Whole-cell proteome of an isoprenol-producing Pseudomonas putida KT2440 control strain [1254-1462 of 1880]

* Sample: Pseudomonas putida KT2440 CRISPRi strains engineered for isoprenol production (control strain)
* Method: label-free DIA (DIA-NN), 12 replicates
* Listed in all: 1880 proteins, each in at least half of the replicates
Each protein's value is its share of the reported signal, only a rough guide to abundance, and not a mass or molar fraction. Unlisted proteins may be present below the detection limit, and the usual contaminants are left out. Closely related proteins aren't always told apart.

1254. PP_2942 – Response regulator — 64 ppm, found in 11 of 12
1255. PP_1274 – Oxidoreductase, short-chain dehydrogenase/reductase family — 64 ppm
1256. ureA – Urease subunit gamma — 64 ppm
1257. glnD – Bifunctional uridylyltransferase/uridylyl-removing enzyme — 64 ppm
1258. ptsN – Phosphotransferase system enzyme IIA, regulation of potassium transport — 63 ppm
1259. lolC – LolC — 63 ppm
1260. PP_0769 – Sensor histidine kinase — 62 ppm, found in 11 of 12
1261. ruvB – Holliday junction branch migration complex subunit RuvB — 62 ppm
1262. mdtA – Multidrug efflux transport system-putative membrane fusion protein — 62 ppm
1263. eutB – Ethanolamine ammonia-lyase large subunit — 62 ppm
1264. gloB – Hydroxyacylglutathione hydrolase — 62 ppm
1265. PP_0599 – Paraquat-inducible protein B — 62 ppm
1266. ydiU – Protein nucleotidyltransferase YdiU — 61 ppm
1267. PP_2462 – Lipoprotein — 61 ppm
1268. PP_0576 – Lipoprotein — 61 ppm
1269. PP_4994 – TonB C-terminal domain-containing protein — 61 ppm
1270. PP_0756 – Phospholipid/glycerol acyltransferase domain-containing protein — 61 ppm
1271. PP_3506 – Magnesium chelatase, subunit ChII — 61 ppm
1272. gatC – Aspartyl/glutamyl-tRNA(Asn/Gln) amidotransferase subunit C — 61 ppm
1273. PP_1135 – Lipoprotein — 61 ppm
1274. PP_1398 – Flavin reductase like domain-containing protein — 61 ppm
1275. argE – Acetylornithine deacetylase — 61 ppm
1276. ubiH – 2-octaprenyl-6-methoxyphenyl hydroxylase — 61 ppm
1277. PP_0657 – Amino acid ABC transporter, periplasmic amino acid-binding protein — 60 ppm
1278. rmf – Ribosome modulation factor — 60 ppm
1279. rsmA – Ribosomal RNA small subunit methyltransferase A — 60 ppm
1280. estB – Carboxylesterase 2 — 60 ppm
1281. pitB – Phosphate transporter — 60 ppm
1282. PP_5273 – Oxidoreductase — 60 ppm
1283. dadX – Alanine racemase, catabolic — 60 ppm
1284. pncB – Nicotinate phosphoribosyltransferase — 59 ppm
1285. opgH – Glucans biosynthesis glucosyltransferase H — 59 ppm
1286. PP_4293 – Nucleoside-specific outer membrane channel protein Tsx — 59 ppm
1287. lolE – Lipoprotein releasing system, permease protein — 59 ppm
1288. PP_1412 – 3-hydroxyisobutyryl-CoA hydrolase — 59 ppm
1289. ampC – Beta-lactamase — 59 ppm
1290. phnW – 2-aminoethylphosphonate--pyruvate transaminase — 59 ppm
1291. nadA – Quinolinate synthase — 59 ppm
1292. nhaP2 – K(+)/H(+) antiporter NhaP2 — 59 ppm
1293. folM – Dihydromonapterin reductase — 59 ppm
1294. PP_3546 – histidine kinase — 58 ppm
1295. psd – Phosphatidylserine decarboxylase proenzyme — 58 ppm
1296. mnaT – L-amino acid N-acyltransferase — 58 ppm
1297. PP_1475 – CAIB/BAIF family protein — 58 ppm
1298. PP_1190 – DUF1456 family protein — 57 ppm, found in 10 of 12
1299. PP_1087 – Outer membrane protein, OmpA family — 57 ppm
1300. panB – 3-methyl-2-oxobutanoate hydroxymethyltransferase — 57 ppm
1301. gtsC – Mannose/glucose ABC transporter, permease protein — 57 ppm
1302. ydcS – Polyamine ABC transporter, periplasmic polyamine-binding protein — 57 ppm
1303. PP_4939 – Glycosyltransferase family 2 protein — 57 ppm, found in 11 of 12
1304. PP_4295 – TetR family transcriptional regulator — 57 ppm
1305. PP_4969 – DUF1090 domain-containing protein — 57 ppm
1306. folA – Dihydrofolate reductase — 57 ppm
1307. PP_4988 – histidine kinase — 56 ppm
1308. PP_2138 – DUF1653 domain-containing protein — 56 ppm
1309. PP_4336 – Flagellar motor rotation protein — 56 ppm
1310. PP_4983 – Tryptophan 2-monooxygenase — 56 ppm
1311. mscMB – Mechanosensitive channel of miniconductance — 56 ppm
1312. dusA – tRNA-dihydrouridine(20/20a) synthase — 56 ppm
1313. dppD – ABC-type dipeptide transporter — 56 ppm
1314. PP_1738 – Serine/threonine protein kinase — 56 ppm, found in 11 of 12
1315. htpX – Protease HtpX — 55 ppm
1316. PP_2093 – NasT — 55 ppm, found in 11 of 12
1317. PP_3174 – Oxidoreductase — 55 ppm
1318. bkdAB – Branched-chain alpha-keto acid dehydrogenase complex, beta subunit — 55 ppm
1319. PP_3139 – Glycosyl transferase, group 1 family protein — 55 ppm
1320. PP_4364 – Anti-sigma F factor antagonist — 55 ppm
1321. PP_1143 – 3-hydroxyisobutyrate dehydrogenase family protein — 54 ppm
1322. PP_0140 – Mce/MlaD domain-containing protein — 54 ppm
1323. PP_0002 – Uncharacterized protein PP_0002 — 54 ppm
1324. PP_4601 – Transcriptional regulator, LysR family — 54 ppm, found in 11 of 12
1325. PP_4260 – FixH family protein — 54 ppm
1326. rph – Ribonuclease PH — 54 ppm
1327. pdxA – 4-hydroxythreonine-4-phosphate dehydrogenase — 53 ppm
1328. PP_2016 – DUF2797 domain-containing protein — 53 ppm
1329. mgtE – Magnesium transporter MgtE — 53 ppm
1330. ndh – NADH dehydrogenase — 53 ppm
1331. tsaC – Threonylcarbamoyl-AMP synthase — 53 ppm
1332. hmgC – Maleylacetoacetate isomerase — 52 ppm
1333. PP_1838 – Sulfatase N-terminal domain-containing protein — 52 ppm
1334. PP_1214 – Probable transcriptional regulatory protein PP_1214 — 52 ppm
1335. PP_0777 – Glutathione peroxidase — 52 ppm
1336. lpxD – UDP-3-O-acylglucosamine N-acyltransferase — 52 ppm
1337. motB – Flagellar motor rotation protein — 52 ppm
1338. PP_2333 – GntR family transcriptional regulator — 52 ppm, found in 11 of 12
1339. recQ – ATP-dependent DNA helicase RecQ — 52 ppm
1340. PP_1794 – DUF4214 domain-containing protein — 51 ppm, found in 11 of 12
1341. lpdV – Dihydrolipoyl dehydrogenase — 51 ppm, found in 11 of 12
1342. plpB – NLPA lipoprotein — 51 ppm
1343. PP_2449 – SPOR domain-containing protein — 51 ppm
1344. PP_5648 – Lipoprotein — 51 ppm
1345. cumA – Multicopper oxidase — 51 ppm
1346. PP_2418 – Cobalamin ABC transporter, periplasmic — 51 ppm, found in 9 of 12
1347. thiO – Glycine oxidase — 51 ppm
1348. PP_5147 – Hydrolase, haloacid dehalogenase-like family — 50 ppm
1349. PP_4539 – Transcriptional regulator, LysR family — 50 ppm
1350. PP_5305 – Epimerase/dehydratase-related protein — 50 ppm
1351. atnUDX – NUDIX hydrolase — 50 ppm
1352. PP_1971 – DUF1285 domain-containing protein — 50 ppm
1353. PP_1119 – UPF0225 protein PP_1119 — 49 ppm, found in 8 of 12
1354. yceG – Endolytic murein transglycosylase — 49 ppm, found in 10 of 12
1355. bkdAA – 2-oxoisovalerate dehydrogenase subunit alpha — 49 ppm
1356. allA – Ureidoglycolate lyase — 49 ppm
1357. rsmJ – Ribosomal RNA small subunit methyltransferase J — 49 ppm
1358. PP_4377 – Flagellin FlaG — 49 ppm, found in 11 of 12
1359. PP_2059 – UPF0337 protein PP_2059 — 49 ppm
1360. yheS – Of ABC superfamily informational factor: ATP-binding components — 49 ppm
1361. PP_4940 – Glycosyltransferase — 48 ppm
1362. lolD – Lipoprotein-releasing system ATP-binding protein LolD — 48 ppm
1363. PP_2166 – Anti-anti-sigma factor — 48 ppm
1364. mutL – DNA mismatch repair protein MutL — 48 ppm
1365. PP_1689 – Long-chain fatty acid transporter — 48 ppm, found in 8 of 12
1366. sbcD – Nuclease SbcCD subunit D — 48 ppm
1367. PP_1964 – dGMP, dTMP, dhydroxyCMP kinase — 48 ppm
1368. ycfH – tRNA D-aminoacylase — 47 ppm
1369. glnQ – Glutamine transport ATP-binding protein GlnQ — 47 ppm
1370. nicB – Nicotinate dehydrogenase subunit B — 47 ppm
1371. PP_4799 – Muramoyltetrapeptide carboxypeptidase — 47 ppm
1372. PP_1686 – Glutathione peroxidase — 47 ppm, found in 10 of 12
1373. ttg2F – BolA family protein — 47 ppm, found in 9 of 12
1374. PP_1026 – Peptidase, M23/M37 family — 47 ppm
1375. dctD-I – C4-dicarboxylate transport transcriptional regulatory protein — 47 ppm, found in 11 of 12
1376. selB – Selenocysteyl-tRNA-specific translation elongation factor — 47 ppm, found in 11 of 12
1377. PP_0333 – Putative ATP-dependent zinc protease domain-containing protein — 47 ppm
1378. PP_2666 – Rhodanese domain-containing protein — 46 ppm
1379. PP_4018 – Acetyltransferase, GNAT family — 46 ppm, found in 11 of 12
1380. motA – Flagellar motor rotation protein — 46 ppm, found in 9 of 12
1381. lpd – Dihydrolipoyl dehydrogenase — 46 ppm, found in 10 of 12
1382. folB – 7,8-dihydroneopterin aldolase — 46 ppm, found in 9 of 12
1383. maf-2 – 7-methyl-GTP pyrophosphatase — 46 ppm
1384. PP_2583 – Acetyltransferase, GNAT family — 46 ppm
1385. PP_3087 – UvrABC system protein A — 46 ppm, found in 8 of 12
1386. sbcB – Exodeoxyribonuclease I — 46 ppm
1387. PP_3738 – Transcriptional regulator VanR — 46 ppm
1388. epd – D-erythrose 4-phosphate dehydrogenase — 46 ppm
1389. PP_3527 – Transcriptional regulator, TetR family — 45 ppm
1390. ubiK – Ubiquinone biosynthesis accessory factor UbiK — 45 ppm
1391. ftsX – Cell division protein FtsX — 45 ppm
1392. ycaC-I – Hydrolase — 45 ppm, found in 10 of 12
1393. PP_0122 – DUF2782 domain-containing protein — 45 ppm
1394. rnk – Regulator of nucleotide diphosphokinase — 45 ppm
1395. PP_5212 – Oxidoreductase, iron-sulfur-binding — 45 ppm
1396. PP_0742 – Renalase — 45 ppm
1397. PP_1406 – DUF4917 domain-containing protein — 45 ppm
1398. lolB – Outer-membrane lipoprotein LolB — 45 ppm, found in 10 of 12
1399. PP_4460 – Transcriptional regulator, LysR family — 45 ppm
1400. PP_4932 – D-arabinose 1-dehydrogenase — 45 ppm
1401. kefA – Mechanosensitive channel protein, intermediate (Smaller, MscS-like) conductance, K+ efflux — 45 ppm
1402. PP_0893 – ThiJ/PfpI family protein — 44 ppm, found in 10 of 12
1403. PP_1202 – Phosphatidylglycerol lysyltransferase — 44 ppm
1404. PP_3133 – Oxidoreductase — 44 ppm, found in 8 of 12
1405. exbD – Biopolymer transport protein ExbD — 44 ppm, found in 7 of 12
1406. PP_4470 – Transcriptional regulator (Arc domain-containing) — 43 ppm
1407. PP_1822 – Glutaredoxin domain-containing protein — 43 ppm
1408. PP_3924 – SCP2 domain-containing protein — 43 ppm
1409. iscA – Iron-binding protein IscA — 43 ppm
1410. PP_5458 – Secreted protein — 43 ppm
1411. selA – L-seryl-tRNA(Sec) selenium transferase — 43 ppm
1412. ureE – Urease accessory protein UreE — 42 ppm
1413. phoU – Phosphate-specific transport system accessory protein PhoU — 42 ppm
1414. truD – tRNA pseudouridine synthase D — 42 ppm
1415. PP_2424 – RNA 2',3'-cyclic phosphodiesterase — 42 ppm
1416. PP_0938 – TIGR02099 family protein — 42 ppm, found in 11 of 12
1417. hbd – 3-hydroxybutyryl-CoA dehydrogenase — 42 ppm
1418. PP_5319 – Lipoprotein — 42 ppm, found in 9 of 12
1419. PP_1549 – Transcriptional regulator, Cro/CI family — 42 ppm
1420. PP_1454 – Gamma carbonic anhydrase family protein — 42 ppm
1421. PP_1959 – Uncharacterized protein — 41 ppm
1422. csrA – Translational regulator CsrA — 41 ppm
1423. PP_0692 – CreA protein — 41 ppm
1424. xenB – Xenobiotic reductase B — 41 ppm
1425. ftsK – DNA translocase FtsK — 41 ppm
1426. PP_4961 – Lipoprotein — 41 ppm
1427. PP_1013 – histidine kinase — 41 ppm
1428. PP_0790 – Inner membrane protein AmpE — 41 ppm, found in 10 of 12
1429. PP_3067 – PIN like domain-containing protein — 41 ppm
1430. PP_4707 – OsmY-related protein — 41 ppm
1431. yehW – Osmoprotectant ABC transporter permease subunit — 41 ppm
1432. PP_3901 – DUF1654 domain-containing protein — 40 ppm
1433. pucM – 5-hydroxyisourate hydrolase — 40 ppm
1434. tusD – Sulfur transfer protein complex, TusD subunit — 40 ppm, found in 10 of 12
1435. PP_0178 – Efflux pump — 40 ppm
1436. copA-II – Copper resistance protein A — 40 ppm
1437. PP_0820 – GCN5-related N-acetyltransferase — 40 ppm, found in 7 of 12
1438. purN – Phosphoribosylglycinamide formyltransferase — 40 ppm
1439. PP_0058 – 1-acyl-sn-glycerol-3-phosphate acyltransferase — 40 ppm
1440. PP_3100 – Type VI secretion protein — 40 ppm
1441. selD – Selenide, water dikinase — 40 ppm
1442. PP_0859 – Ketoglutaramate omega-amidase — 40 ppm
1443. PP_4959 – Diguanylate cyclase — 40 ppm
1444. PP_5114 – Ribosomal RNA small subunit methyltransferase D — 40 ppm
1445. curA – NADPH-dependent curcumin/dihydrocurcumin reductase — 39 ppm
1446. fusB – Elongation factor G 2 — 39 ppm, found in 11 of 12
1447. lrp – Leucine-responsive regulatory protein — 39 ppm
1448. PP_2422 – Carboxymuconolactone decarboxylase-like domain-containing protein — 39 ppm, found in 10 of 12
1449. PP_0091 – Lipoprotein — 39 ppm
1450. PP_4521 – Aerotaxis receptor — 39 ppm, found in 11 of 12
1451. ttcA – tRNA-cytidine(32) 2-sulfurtransferase — 39 ppm
1452. PP_0357 – Glycine cleavage system transcriptional repressor — 39 ppm
1453. tpm – Thiopurine S-methyltransferase — 39 ppm, found in 10 of 12
1454. PP_0412 – Polyamine ABC transporter, periplasmic polyamine-binding protein — 39 ppm
1455. surE – 5'-nucleotidase SurE — 39 ppm
1456. PP_0973 – Nucleoid-associated protein PP_0973 — 39 ppm
1457. PP_2232 – XRE family transcriptional regulator — 38 ppm, found in 10 of 12
1458. PP_2032 – ATPase — 38 ppm
1459. bolA – DNA-binding transcriptional dual regulator — 38 ppm, found in 10 of 12
1460. hemH – Ferrochelatase — 38 ppm
1461. urtB – Urea ABC transporter — 38 ppm
1462. quiP – Acyl-homoserine lactone acylase QuiP — 38 ppm